**Succinate dehydrogenase [ubiquinone] iron-sulfur subunit, mitochondrial (VIT_14s0219g00150), Vitis vinifera [F6GX63]**

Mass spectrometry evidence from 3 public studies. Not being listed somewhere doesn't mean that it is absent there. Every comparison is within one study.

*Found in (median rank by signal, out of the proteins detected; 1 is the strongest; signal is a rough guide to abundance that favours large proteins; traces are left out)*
berry skin (Vitis vinifera with Vitis labrusca) [rank 310 of 820 (1 study)]
berry skin [rank 360 of 1000 (1 study)]
berry skin (Vitis vinifera with Vitis berlandieri with Vitis riparia) [rank 370 of 1000 (1 study)]
leaf [rank 1000 of 2900 (1 study)]
leaf petiole (Vitis vinifera with Grapevine red blotch virus) [rank 1400 of 4000 (1 study)]
leaf (Vitis vinifera with Grapevine red blotch virus) [rank 1600 of 3000 (1 study)]
leaf petiole [rank 1900 of 3900 (1 study)]

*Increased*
post-veraison vs pre-veraison — berry mesocarp of Niagara Rosada grapevine — 9.2× (n=3)
post-veraison vs veraison — berry mesocarp of Niagara Rosada grapevine — 7.1× (n=3)